# 14-Methylhexadecanoic acid

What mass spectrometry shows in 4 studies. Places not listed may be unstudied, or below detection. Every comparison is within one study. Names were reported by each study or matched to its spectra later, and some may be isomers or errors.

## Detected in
feces (Homo sapiens) | 2 studies
blood serum (Homo sapiens) | 1 study
kidney (Mus musculus) | 1 study

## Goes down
human feces; Crohn's disease vs healthy controls: 1.6-fold (n=27)